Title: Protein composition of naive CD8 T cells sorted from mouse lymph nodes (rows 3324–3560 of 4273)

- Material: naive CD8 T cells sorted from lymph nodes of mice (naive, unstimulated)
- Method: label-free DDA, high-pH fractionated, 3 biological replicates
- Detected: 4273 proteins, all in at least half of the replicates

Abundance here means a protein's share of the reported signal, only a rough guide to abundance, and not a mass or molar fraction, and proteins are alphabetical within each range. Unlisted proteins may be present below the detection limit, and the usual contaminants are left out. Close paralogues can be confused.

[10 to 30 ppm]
gene,protein name
Arid2,AT-rich interactive domain-containing protein 2
Fubp3,Far upstream element (FUSE) binding protein 3
Lemd3,Inner nuclear membrane protein Man1
Man1a1,"Mannosyl-oligosaccharide 1,2-alpha-mannosidase IA"
Mtf2,Metal-response element-binding transcription factor 2
Phf10,PHD finger protein 10
Polr3d,DNA-directed RNA polymerase III subunit RPC4
Q8BGC1,UPF0489 protein C5orf22 homolog
Rabl6,Rab-like protein 6
Sp4,Transcription factor Sp4
Tex264,Testis-expressed protein 264 homolog
Vbp1,Prefoldin subunit 3

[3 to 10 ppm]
gene,protein name
Abhd10,"Palmitoyl-protein thioesterase ABHD10, mitochondrial"
Abhd16a,Phosphatidylserine lipase ABHD16A
Abhd6,Monoacylglycerol lipase ABHD6
Abitram,Protein Abitram
Acot8,Acyl-coenzyme A thioesterase 8
Actr8,Actin-related protein 8
Alg2,"Alpha-1,3/1,6-mannosyltransferase ALG2"
Als2cl,ALS2 C-terminal-like protein
Ankmy2,Ankyrin repeat and MYND domain-containing protein 2
Ap1s1,AP-1 complex subunit sigma-1A
Arhgap17,Rho GTPase-activating protein 17
Arid1b,AT-rich interactive domain-containing protein 1B
Armc6,Armadillo repeat-containing protein 6
Ascc2,Activating signal cointegrator 1 complex subunit 2
Atp5me,"ATP synthase F(0) complex subunit e, mitochondrial"
Avl9,Late secretory pathway protein AVL9 homolog
Baz2a,Bromodomain adjacent to zinc finger domain protein 2A
Bicd2,Protein bicaudal D homolog 2
Brap,BRCA1-associated protein
Cab39l,Calcium-binding protein 39-like
Capn7,Calpain-7
Cblb,E3 ubiquitin-protein ligase CBL-B
Cc2d1a,Coiled-coil and C2 domain-containing protein 1A
Ccdc134,Coiled-coil domain-containing protein 134
Ccdc59,Thyroid transcription factor 1-associated protein 26
Ccs,Copper chaperone for superoxide dismutase
Ccz1,Vacuolar fusion protein CCZ1 homolog
Cd226,CD226 antigen
Cdk7,Cyclin-dependent kinase 7
Cdyl2,Chromodomain Y-like protein 2
Cep57,Centrosomal protein of 57 kDa
Cept1,Choline/ethanolaminephosphotransferase 1
Chmp5,Charged multivesicular body protein 5
Chuk,Inhibitor of nuclear factor kappa-B kinase subunit alpha
Ciapin1,Anamorsin
Cic,Protein capicua homolog
Clp1,Polyribonucleotide 5'-hydroxyl-kinase Clp1
Cnot2,CCR4-NOT transcription complex subunit 2
Cnot7,CCR4-NOT transcription complex subunit 7
Coq5,"2-methoxy-6-polyprenyl-1,4-benzoquinol methylase, mitochondrial"
Cox6b1,Cytochrome c oxidase subunit 6B1
Creld2,Protein disulfide isomerase Creld2
Cyp2s1,Cytochrome P450 2S1
Cytip,Cytohesin-interacting protein
Dap3,Small ribosomal subunit protein mS29
Dctn6,Dynactin subunit 6
Derl2,Derlin-2
Dnajc1,DnaJ homolog subfamily C member 1
Dph1,2-(3-amino-3-carboxypropyl)histidine synthase subunit 1
Dph7,Diphthine methyltransferase
Dpp8,Dipeptidyl peptidase 8
Dynlt1,Dynein light chain Tctex-type 1
Eef1e1,Eukaryotic translation elongation factor 1 epsilon-1
Ehmt2,Histone-lysine N-methyltransferase EHMT2
Eif4g3,Eukaryotic translation initiation factor 4 gamma 3
Ell,RNA polymerase II elongation factor ELL
Emc3,ER membrane protein complex subunit 3
Emsy,BRCA2-interacting transcriptional repressor EMSY
Epc1,Enhancer of polycomb homolog 1
Ergic1,Endoplasmic reticulum-Golgi intermediate compartment protein 1
Fadd,FAS-associated death domain protein
Fam3c,Protein FAM3C
Fam98a,Protein FAM98A
Flad1,FAD synthase
Flot2,Flotillin-2
Fxyd5,FXYD domain-containing ion transport regulator 5
Fyttd1,UAP56-interacting factor
Galm,Galactose mutarotase
Gatad1,GATA zinc finger domain-containing protein 1
Gatd1,Glutamine amidotransferase-like class 1 domain-containing protein 1
Gga1,ADP-ribosylation factor-binding protein GGA1
Git1,ARF GTPase-activating protein GIT1
Gle1,mRNA export factor GLE1
Golm1,Golgi membrane protein 1
Gon4l,GON-4-like protein
Gpatch11,G patch domain-containing protein 11
Gpatch4,G patch domain-containing protein 4
Gphn,Gephyrin
Grpel1,"GrpE protein homolog 1, mitochondrial"
Gtf2h3,General transcription factor IIH subunit 3
Guf1,"Translation factor Guf1, mitochondrial"
Hdac4,Histone deacetylase 4
Heatr5b,HEAT repeat-containing protein 5B
Hgsnat,Heparan-alpha-glucosaminide N-acetyltransferase
Hspbap1,HSPB1-associated protein 1
Iah1,Isoamyl acetate-hydrolyzing esterase 1 homolog
Icam2,Intercellular adhesion molecule 2
Il7r,Interleukin-7 receptor subunit alpha
Ino80b,INO80 complex subunit B
Ints12,Integrator complex subunit 12
Ints2,Integrator complex subunit 2
Ipo8,Importin-8
Irf2bp2,Interferon regulatory factor 2-binding protein 2
Isca2,"Iron-sulfur cluster assembly 2 homolog, mitochondrial"
Ist1,IST1 homolog
Itch,E3 ubiquitin-protein ligase Itchy
Itgb1bp1,Integrin beta-1-binding protein 1
Kdm3a,Lysine-specific demethylase 3A
Kdm6a,Lysine-specific demethylase 6A
Kdsr,3-ketodihydrosphingosine reductase
Kif13b,Kinesin-like protein
Ktn1,Kinectin
Kyat1,Kynurenine--oxoglutarate transaminase 1
Lig1,DNA ligase 1
Limd1,LIM domain-containing protein 1
Lsm1,U6 snRNA-associated Sm-like protein LSm1
Lztfl1,Leucine zipper transcription factor-like protein 1
Map3k3,Mitogen-activated protein kinase kinase kinase 3
Map3k4,Mitogen-activated protein kinase kinase kinase 4
Mapkapk3,MAP kinase-activated protein kinase 3
Mast3,Microtubule-associated serine/threonine-protein kinase 3
Mcrs1,Microspherule protein 1
Med12,Mediator of RNA polymerase II transcription subunit 12
Med23,Mediator of RNA polymerase II transcription subunit 23
Mllt6,"Myeloid/lymphoid or mixed-lineage leukemia; translocated to, 6"
Mphosph6,M-phase phosphoprotein 6
Mppe1,Metallophosphoesterase 1
Mrpl20,Large ribosomal subunit protein bL20m
Mrpl48,Large ribosomal subunit protein mL48
Mtco1,Cytochrome c oxidase subunit 1
Mtmr9,Myotubularin-related protein 9
Mvd,Diphosphomevalonate decarboxylase
Myd88,Myeloid differentiation primary response protein MyD88
Naga,Alpha-N-acetylgalactosaminidase
Ndufa5,NADH dehydrogenase [ubiquinone] 1 alpha subcomplex subunit 5
Ndufa6,NADH dehydrogenase [ubiquinone] 1 alpha subcomplex subunit 6
Ndufaf3,NADH dehydrogenase [ubiquinone] 1 alpha subcomplex assembly factor 3
Ndufaf7,"Protein arginine methyltransferase NDUFAF7, mitochondrial"
Nedd1,Protein NEDD1
Nfatc3,"Nuclear factor of activated T-cells, cytoplasmic 3"
Nfrkb,Nuclear factor related to kappa-B-binding protein
Nkap/Nkapl,NF-kappa-B-activating protein
Nme7,Nucleoside diphosphate kinase homolog 7
Npc1,NPC intracellular cholesterol transporter 1
Nptn,Neuroplastin
Nr3c1,Glucocorticoid receptor
Nsmaf,Protein FAN
Nsmce2,E3 SUMO-protein ligase NSE2
Nubp2,Cytosolic Fe-S cluster assembly factor NUBP2
Nudcd3,NudC domain-containing protein 3
Nup58,Nucleoporin p58/p45
Odf2,Outer dense fiber protein 2
Osbpl11,Oxysterol-binding protein-related protein 11
Otulin,Ubiquitin thioesterase otulin
Pank2,"Pantothenate kinase 2, mitochondrial"
Parp10,Protein mono-ADP-ribosyltransferase PARP10
Paxip1,PAX-interacting protein 1
Pbdc1,Protein PBDC1
Pfkm,"ATP-dependent 6-phosphofructokinase, muscle type"
Pgm2l1,"Glucose 1,6-bisphosphate synthase"
Pgrmc1,Membrane-associated progesterone receptor component 1
Phf1,PHD finger protein 1
Picalm,Phosphatidylinositol-binding clathrin assembly protein
Pigo,"GPI ethanolamine phosphate transferase 3, catalytic subunit"
Pold3,DNA polymerase delta subunit 3
Polr1d,DNA-directed RNA polymerases I and III subunit RPAC2
Polr3b,DNA-directed RNA polymerase III subunit RPC2
Ppox,Protoporphyrinogen oxidase
Ppp3ca,Protein phosphatase 3 catalytic subunit alpha
Prr14,Proline-rich protein 14
Pus3,tRNA pseudouridine(38/39) synthase
R3hcc1l,Coiled-coil domain-containing protein R3HCC1L
Rab9a,Ras-related protein Rab-9A
Rabep1,Rab GTPase-binding effector protein 1
Rabepk,Rab9 effector protein with kelch motifs
Rabggta,Geranylgeranyl transferase type-2 subunit alpha
Raf1,RAF proto-oncogene serine/threonine-protein kinase
Ralgapa1,Ral GTPase-activating protein subunit alpha-1
Ralgapb,Ral GTPase-activating protein subunit beta
Rasa1,Ras GTPase-activating protein 1
Rbmx2,"RNA-binding motif protein, X-linked 2"
Rfc3,Replication factor C subunit 3
Rfk,Riboflavin kinase
Rictor,Rapamycin-insensitive companion of mTOR
Ring1,E3 ubiquitin-protein ligase RING1
Ripk3,Receptor-interacting serine/threonine-protein kinase 3
Rpap1,RNA polymerase II-associated protein 1
Rras,Ras-related protein R-Ras
Rrp36,Ribosomal RNA processing protein 36 homolog
Sap30l,Histone deacetylase complex subunit SAP30L
Scyl1,N-terminal kinase-like protein
Scyl2,SCY1-like protein 2
Selplg,P-selectin glycoprotein ligand 1
Setd2,Histone-lysine N-methyltransferase SETD2
Sgf29,SAGA-associated factor 29
Shprh,E3 ubiquitin-protein ligase SHPRH
Sigirr,Single Ig IL-1-related receptor
Slc25a22,Mitochondrial glutamate carrier 1
Slc30a5,Proton-coupled zinc antiporter SLC30A5
Smarcal1,SWI/SNF-related matrix-associated actin-dependent regulator of chromatin subfamily A-like protein 1
Smc2,Structural maintenance of chromosomes protein 2
Smg6,Telomerase-binding protein EST1A
Spart,Spartin
Sptlc2,Serine palmitoyltransferase 2
Stk38l,Serine/threonine-protein kinase 38-like
Stx12,Syntaxin-12
Synrg,Synergin gamma
Tada3,Transcriptional adapter 3
Taf5l,TAF5-like RNA polymerase II p300/CBP-associated factor-associated factor 65 kDa subunit 5L
Tbcc,Tubulin-specific chaperone C
Tf,Serotransferrin
Tmem201,Transmembrane protein 201
Tox4,TOX high mobility group box family member 4
Trabd,TraB domain-containing protein
Trex1,Three-prime repair exonuclease 1
Trim32,E3 ubiquitin-protein ligase TRIM32
Tsc2,Tuberin
Txndc9,Thioredoxin domain-containing protein 9
Ube2e1,Ubiquitin-conjugating enzyme E2 E1
Ube2j1,Ubiquitin-conjugating enzyme E2 J1
Uck1,Uridine-cytidine kinase 1
Uprt,Uracil phosphoribosyltransferase homolog
Usf1,Upstream stimulatory factor 1
Usf2,Upstream stimulatory factor 2
Usp16,Ubiquitin carboxyl-terminal hydrolase 16
Vps18,Vacuolar protein sorting-associated protein 18 homolog
Vps45,Vacuolar protein sorting-associated protein 45
Vps50,Syndetin
Wdr59,GATOR2 complex protein WDR59
Wls,Protein wntless homolog
Xrcc4,DNA repair protein XRCC4
Yeats4,YEATS domain-containing protein 4
Zbtb7a,Zinc finger and BTB domain-containing protein 7A
Zdhhc20,Palmitoyltransferase ZDHHC20
Znf346,Zinc finger protein 346